# Rat left supraspinatus muscle lipids 60 days after rotator cuff tear compared with day 0

This comparison uses rats whose supraspinatus tendons were torn surgically, contrasting the left muscle 60 days after the tear with muscle collected at the time of surgery (day 0). Two months after a tear, the unrepaired muscle is typically atrophied and fatty. Whole-muscle lipids were measured by reversed-phase LC-MS in negative ion mode.

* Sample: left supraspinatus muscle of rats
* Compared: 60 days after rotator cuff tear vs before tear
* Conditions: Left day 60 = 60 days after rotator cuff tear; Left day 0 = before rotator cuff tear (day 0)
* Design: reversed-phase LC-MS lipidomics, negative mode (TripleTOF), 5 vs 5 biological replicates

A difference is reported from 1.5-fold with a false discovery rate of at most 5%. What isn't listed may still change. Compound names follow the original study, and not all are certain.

Of 288 compounds compared, 17 were higher and 25 lower in “Left day 60” than in “Left day 0”.

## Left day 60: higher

| compound | factor |
| --- | --- |
| PS 38:3 | 3.5× |
| PC 34:4 | 3.1× |
| PI 36:1 | 2.7× |
| PE P-38:3 | 2.6× |
| PG 40:7 | 2.5× |
| PE P-36:5 | 2.4× |
| PS 40:4 | 2.2× |
| PG 35:0 | 2.2× |
| PE 36:0 | 2.1× |
| PE 32:1 | 2.1× |
| PE P-36:4 | 2× |
| PS 36:1 | 2× |
| PE P-38:4 | 2× |
| PE 36:5 | 1.9× |
| PS 36:2 | 1.9× |
| PE 36:1 | 1.6× |
| PS 38:4 | 1.5× |

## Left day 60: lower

| name | factor |
| --- | --- |
| CL 78:12 | 5.6× |
| CL 76:10 | 4.5× |
| PC 33:3 | 4.1× |
| CL 84:13 | 3.2× |
| CL 82:15 | 3.1× |
| PA 42:4 | 3.1× |
| CL 80:8 | 2.3× |
| CL 80:7 | 2.2× |
| CL 78:6 | 2.1× |
| CL 82:7 | 2.1× |
| PE 42:10 | 2× |
| CL 76:7 | 2× |
| PE P-34:2 | 2× |
| CL 82:11 | 1.9× |
| CL 80:13 | 1.9× |
| PC 37:4 | 1.8× |
| PE 40:8 | 1.8× |
| PC 38:6 | 1.8× |
| CL 78:11 | 1.7× |
| CL 78:7 | 1.6× |
| PC 40:6 | 1.6× |
| PE 39:7 | 1.6× |
| PE 42:8 | 1.5× |
| CL 86:13 | 1.5× |
| CL 82:8 | 1.5× |

Two months on, cardiolipins such as CL 78:12, CL 76:10 and CL 84:13 are among the largest decreases, consistent with lasting mitochondrial loss. Gains are mostly in PS and plasmalogen PE species, such as PS 38:3 and PE P-38:3. The two groups are separate animals.